Phosphoproteome of mouse embryonic stem cells 30 minutes after 1 Gy X-rays

Mouse IB10 embryonic stem cells received 1 Gy of X-rays and were lysed 30 minutes later. Irradiated and unirradiated cells were distinguished by SILAC labelling and combined before phosphopeptide enrichment, so each site is compared directly with unirradiated cells. The ATM kinase, activated by DNA double-strand breaks, phosphorylates serine or threonine followed by glutamine on many repair and checkpoint proteins.

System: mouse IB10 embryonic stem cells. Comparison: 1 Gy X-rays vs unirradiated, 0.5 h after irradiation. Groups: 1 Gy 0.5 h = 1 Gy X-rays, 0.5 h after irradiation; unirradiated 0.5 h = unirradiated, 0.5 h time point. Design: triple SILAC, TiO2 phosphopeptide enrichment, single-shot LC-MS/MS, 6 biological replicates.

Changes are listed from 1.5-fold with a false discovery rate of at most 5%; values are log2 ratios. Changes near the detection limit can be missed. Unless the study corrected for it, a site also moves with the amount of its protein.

Of 7255 phosphorylation sites compared, 80 were higher and 57 lower in “1 Gy 0.5 h” than in “unirradiated 0.5 h”.

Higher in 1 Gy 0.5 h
Symbol	Residue	Protein id	Protein	Log2 ratio	Consistent replicates	q
Prosc	S244	UID4383	Proline synthase co-transcribed bacterial homolog protein	+8.0	2/2	0.008
Dcaf6	S336	UID21262	DDB1- and CUL4-associated factor 6	+6.6	3/3	0.003
Chek2	S265	UID18440	Serine/threonine-protein kinase Chk2	+3.8	3/3	0.001
Chek2	S264	UID18439	Serine/threonine-protein kinase Chk2	+3.8	3/3	0.001
Trmt5	T487	UID69301	tRNA (guanine(37)-N1)-methyltransferase	+3.6	5/5	0.0001
Arl6ip4	S140	UID11945	ADP-ribosylation factor-like protein 6-interacting protein 4	+3.2	4/4	0.009
Znf106	S1410	UID41701	Zinc finger protein 106	+3.0	2/2	0.03
Mdc1	S722	UID96807	Mediator of DNA damage checkpoint protein 1	+2.7	4/4	0.003
Dlgap5	S620	UID73681	Disks large-associated protein 5	+2.6	2/2	0.02
Ensa	S2	UID27492	Alpha-endosulfine	+2.5	6/6	7e-05
Trp53bp1	S579	UID78430	Tumor suppressor p53-binding protein 1	+2.5	5/5	0.004
Ppp1r7	S12	UID45881	Protein phosphatase 1 regulatory subunit 7	+2.5	6/6	0.0005
Mcm3	S738	UID38012	DNA replication licensing factor MCM3	+2.2	2/2	0.04
Wtap	S256	UID22959	Pre-mRNA-splicing regulator WTAP	+2.0	5/5	0.0005
Trp53bp1	S563	UID78428	Tumor suppressor p53-binding protein 1	+2.0	3/3	0.005
Atm	S1987	UID12407	Serine-protein kinase ATM	+2.0	6/6	2e-05
Trp53bp1	S525	UID78426	Tumor suppressor p53-binding protein 1	+2.0	4/4	0.005
Dnmt3a	S13	UID22279	DNA (cytosine-5)-methyltransferase 3A	+1.9	5/5	0.0002
Dnmt3a	S10	UID22278	DNA (cytosine-5)-methyltransferase 3A	+1.9	2/2	0.04
Trp53bp1	S571	UID7715	Tumor suppressor p53-binding protein 1	+1.9	3/3	0.01
Mdc1	S919	UID26082	Mediator of DNA damage checkpoint protein 1	+1.9	5/5	0.0001
Rpp38	S221	UID77449	Ribonuclease P protein subunit p38	+1.7	2/2	0.04
Brca1	S240	UID15640	Breast cancer type 1 susceptibility protein homolog	+1.7	6/6	0.0005
Numa1	S270	UID25497		+1.7	3/3	0.007
Mdc1	S176	UID96851	Mediator of DNA damage checkpoint protein 1	+1.7	5/5	0.001
Hspa4	S817	UID34542	Heat shock 70 kDa protein 4	+1.7	2/2	0.03
Mcm6	S704	UID38054	DNA replication licensing factor MCM6	+1.6	5/5	0.001
Mcm3	S732	UID38011	DNA replication licensing factor MCM3	+1.6	3/3	0.01
Brca1	S1422	UID15641	Breast cancer type 1 susceptibility protein homolog	+1.6	6/6	0.0003
Smarcad1	S79	UID2457	SWI/SNF-related matrix-associated actin-dependent regulator of chromatin subfamily A containing DEAD/H box 1	+1.4	6/6	0.002
Uimc1	S682	UID73528	BRCA1-A complex subunit RAP80	+1.4	4/4	0.003
Uimc1	S411	UID73532	BRCA1-A complex subunit RAP80	+1.4	2/2	0.04
Srrm2	S1209	UID122633	Serine/arginine repetitive matrix protein 2	+1.4	6/6	8e-05
Pdzd4	S278	UID44606	PDZ domain-containing protein 4	+1.4	6/6	0.001
Hmga1	S44	UID34161	High mobility group protein HMG-I/HMG-Y	+1.4	2/2	0.04
Myef2	S16	UID7625	Myelin expression factor 2	+1.3	6/6	0.0001
Srrm2	S1355	UID51908	Serine/arginine repetitive matrix protein 2	+1.3	4/4	0.005
Nbn	S398	UID39517	Nibrin	+1.3	4/4	0.04
Tut1	S744	UID53534	Speckle targeted PIP5K1A-regulated poly(A) polymerase	+1.2	3/3	0.02
Tcof1	S588	UID104126	Treacle protein	+1.2	5/5	0.03
Mdc1	S733	UID26095	Mediator of DNA damage checkpoint protein 1	+1.2	6/6	0.0004
Hmga1	S9	UID34166	High mobility group protein HMG-I/HMG-Y	+1.1	6/6	0.001
Trp53bp1	S530	UID78440	Tumor suppressor p53-binding protein 1	+1.1	6/6	0.0007
Chd8	T1992	UID60951	Chromodomain-helicase-DNA-binding protein 8	+0.9	5/5	0.01
Brca1	S1137	UID86364	Breast cancer type 1 susceptibility protein homolog	+0.9	5/5	0.003
Slx4	S1147	UID49550	Structure-specific endonuclease subunit SLX4	+0.9	3/3	0.04
Trp53bp1	S82	UID78394	Tumor suppressor p53-binding protein 1	+0.9	3/3	0.05
Trp53bp1	S83	UID78395	Tumor suppressor p53-binding protein 1	+0.9	4/4	0.02
Trp53bp1	S80	UID78393	Tumor suppressor p53-binding protein 1	+0.9	4/4	0.02
Pus7	S40	UID14451		+0.9	6/6	0.0007
Dnmt3b	S399	UID22299	DNA (cytosine-5)-methyltransferase 3B	+0.8	6/6	0.04
Dnmt3b	S39	UID22287	DNA (cytosine-5)-methyltransferase 3B	+0.8	5/6	0.05
Baz2a	S1379	UID85652	Bromodomain adjacent to zinc finger domain protein 2A	+0.8	6/6	0.003
Sugt1	S11	UID54963	Suppressor of G2 allele of SKP1 homolog	+0.8	5/5	0.01
Tcea1	S97	UID112781	Transcription elongation factor A protein 1	+0.8	5/5	0.01
Sugt1	S10	UID54962	Suppressor of G2 allele of SKP1 homolog	+0.8	4/4	0.03
Palb2	S462	UID114671	Partner and localizer of BRCA2	+0.8	6/6	0.004
Baz2a	S1372	UID85650	Bromodomain adjacent to zinc finger domain protein 2A	+0.8	6/6	0.03
Kmt2b	S934	UID100082	Histone-lysine N-methyltransferase	+0.8	5/5	0.01
Kmt2b	S941	UID100083	Histone-lysine N-methyltransferase	+0.8	5/5	0.01
Exo1	S737	UID28150	Exonuclease 1	+0.7	4/4	0.04
Foxd3	T121	UID58601	Forkhead box protein D3	+0.7	5/5	0.04
Rsf1	S528	UID23729		+0.7	4/4	0.04
Ube4b	S103	UID55857	Ubiquitin conjugation factor E4 B	+0.7	5/5	0.02
Atxn3	S219	UID12771	Ataxin-3	+0.7	6/6	0.02
Palb2	S467	UID114672	Partner and localizer of BRCA2	+0.7	5/5	0.01
Bod1l	S2898	UID15518		+0.7	4/4	0.03
Tcof1	T896	UID135124	Treacle protein	+0.7	6/6	0.02
Dnmt3b	S116	UID22301	DNA (cytosine-5)-methyltransferase 3B	+0.7	6/6	0.04
Mybbp1a	S1198	UID39067	Myb-binding protein 1A	+0.7	6/6	0.01
Raph1	S218	UID99006		+0.7	6/6	0.03
Tmem2	S53	UID47913	Transmembrane protein 2	+0.7	6/6	0.01
Baz2a	S1375	UID85651	Bromodomain adjacent to zinc finger domain protein 2A	+0.7	6/6	0.02
Tmpo	S67	UID119129	Lamina-associated polypeptide 2, isoforms beta/delta/epsilon/gamma	+0.7	6/6	0.03
Tmpo	S66	UID119128	Lamina-associated polypeptide 2, isoforms beta/delta/epsilon/gamma	+0.7	6/6	0.03
Pds5a	S1300	UID26771	Sister chromatid cohesion protein PDS5 homolog A	+0.6	6/6	0.007
Trp53bp1	S631	UID78463	Tumor suppressor p53-binding protein 1	+0.6	6/6	0.005
Thrap3	S211	UID47753	Thyroid hormone receptor-associated protein 3	+0.6	5/5	0.01
Ctnnd1	S252	UID19628	Catenin delta-1	+0.6	6/6	0.007
Gab1	S390	UID4417	GRB2-associated-binding protein 1	+0.6	6/6	0.01

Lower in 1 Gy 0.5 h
Gene	Site	Accession	Description	Log2 ratio	Consistent replicates	q
Mga	T1409	UID129304	MAX gene-associated protein	-3.5	4/4	0.0009
Kif4	S811	UID106820	Chromosome-associated kinesin KIF4	-2.6	2/2	0.02
Kif4	S816	UID106821	Chromosome-associated kinesin KIF4	-2.6	2/2	0.02
Fam193a	S958	UID100480	Protein FAM193A	-2.2	2/2	0.03
Gm13889	S94	UID1100	Uncharacterized protein C11orf96 homolog	-2.1	2/2	0.03
Mapk1	T183	UID136127	Mitogen-activated protein kinase 1	-2.0	6/6	0.0007
Mapk1	Y185	UID141078	Mitogen-activated protein kinase 1	-2.0	6/6	0.0007
Prickle1	S101	UID45987	Prickle-like protein 1	-1.9	4/4	0.03
Fam149a	S59	UID169972		-1.9	5/5	0.003
Gapvd1	S742	UID102806	GTPase-activating protein and VPS9 domain-containing protein 1	-1.5	5/5	0.0004
Sorbs1	S1209	UID26613	Sorbin and SH3 domain-containing protein 1	-1.5	6/6	0.001
Marcksl1	S101	UID108467	MARCKS-related protein	-1.4	2/2	0.05
Plekha5	T1256	UID133249		-1.2	4/4	0.01
Pip5k1a	S457	UID29249	Phosphatidylinositol 4-phosphate 5-kinase type-1 alpha	-1.1	3/3	0.04
Neo1	S1225	UID26041	Neogenin	-1.1	6/6	0.01
Dbnl	S274	UID21202	Drebrin-like protein	-0.9	6/6	0.01
Ung	S57	UID40455	Uracil-DNA glycosylase	-0.9	6/6	0.03
F11r	S285	UID98961	Junctional adhesion molecule A	-0.9	5/5	0.007
Rai14	T297	UID140132	Ankycorbin	-0.9	6/6	0.005
Rai14	S293	UID126285	Ankycorbin	-0.9	6/6	0.005
Ufd1l	S245	UID114238	Ubiquitin fusion degradation protein 1 homolog	-0.8	3/3	0.05
Rps6ka6	S488	UID96776	Ribosomal protein S6 kinase	-0.8	6/6	0.02
Tpr	S2149	UID28691	Nucleoprotein TPR	-0.8	6/6	0.01
Nop56	T545	UID136749	Nucleolar protein 56	-0.8	5/5	0.01
Gm340	S1039	UID99044		-0.8	4/4	0.03
UID346	S91	UID346	UPF0547 protein C16orf87 homolog	-0.8	4/4	0.02
Zbtb10	S537	UID25701		-0.7	6/6	0.01
Znf516	S116	UID50408	Zinc finger protein 516	-0.7	6/6	0.03
Set	S7	UID55718	Protein SET	-0.7	5/5	0.01
Lrrc8c	S215	UID107670	Volume-regulated anion channel subunit LRRC8C	-0.7	6/6	0.007
Lrrc8c	S212	UID107669	Volume-regulated anion channel subunit LRRC8C	-0.7	6/6	0.007
F11r	S288	UID98962	Junctional adhesion molecule A	-0.7	6/6	0.02
UID56698	S100	UID56698		-0.7	5/5	0.03
Marcksl1	S104	UID37754	MARCKS-related protein	-0.7	6/6	0.01
Tnks1bp1	S539	UID113760	182 kDa tankyrase-1-binding protein	-0.7	5/5	0.01
Arhgap11a	T322	UID130057	Rho GTPase-activating protein 11A	-0.7	6/6	0.04
Ep400	T849	UID133818	E1A-binding protein p400	-0.7	6/6	0.04
Mapk7	S721	UID108370	Mitogen-activated protein kinase 7	-0.7	5/5	0.04
Ect2	S376	UID97572	Protein ECT2	-0.7	6/6	0.02
Gata4	S405	UID23884	Transcription factor GATA-4	-0.7	5/5	0.04
Hist1h1c	T147	UID64539	Histone H1.2	-0.7	5/5	0.01
Mapk14	T180	UID136130	Mitogen-activated protein kinase 14	-0.7	6/6	0.03
Mapk14	Y182	UID141080	Mitogen-activated protein kinase 14	-0.7	6/6	0.03
Etv3	S245	UID98813	ETS translocation variant 3	-0.7	5/5	0.03
Etv3	S250	UID98814	ETS translocation variant 3	-0.7	5/5	0.03
Runx1t1	S390	UID13515	Protein CBFA2T1	-0.6	4/4	0.04
Gigyf2	S30	UID101854	PERQ amino acid-rich with GYF domain-containing protein 2	-0.6	6/6	0.009
Clcc1	S429	UID76981	Chloride channel CLIC-like protein 1	-0.6	4/4	0.04
Rif1	T394	UID138911	Telomere-associated protein RIF1	-0.6	6/6	0.03
Daxx	T486	UID61583	Death domain-associated protein 6	-0.6	5/5	0.04
Radil	S206	UID49244	Ras-associating and dilute domain-containing protein	-0.6	6/6	0.01
Cic	S2275	UID89266	Protein capicua homolog	-0.6	5/5	0.02
Fam63a	S103	UID29916	Protein FAM63A	-0.6	6/6	0.02
Gtse1	T406	UID64353	G2 and S phase-expressed protein 1	-0.6	6/6	0.02
Tfap2c	S433	UID7128	Transcription factor AP-2 gamma	-0.6	6/6	0.02
Ect2	T373	UID133618	Protein ECT2	-0.6	6/6	0.05
Mllt4	S1780	UID9653	Afadin	-0.6	6/6	0.03

The rising sites form a textbook ATM response: ATM S1987 autophosphorylation, CHK2 S264/S265, several 53BP1 and MDC1 sites, BRCA1, NBN and MCM3/MCM6. PPP1R7 S12 and ENSA S2, regulators of the phosphatases that control mitotic exit, also gain phosphorylation. ERK2 activation-loop phosphorylation (Mapk1 T183/Y185) falls about fourfold.